**cco-1 (Cytochrome C Oxidase), Caenorhabditis elegans**

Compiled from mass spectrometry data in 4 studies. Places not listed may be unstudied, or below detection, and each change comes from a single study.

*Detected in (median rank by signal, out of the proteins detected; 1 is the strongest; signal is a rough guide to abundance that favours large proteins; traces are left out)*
- whole body  rank 950 of 5100 (3 studies, 360 to 990)
- dauer larva  rank 1400 of 3100 (1 study)
- larva  rank 1600 of 3300 (1 study)

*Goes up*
- daf-2(e1370) vs wild type, both at day 15 of adulthood — whole adult C. elegans worms — 2x (n=4)

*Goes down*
- day 15 vs day 1 of adulthood, wild type — whole adult C. elegans worms — 1.9x (n=4)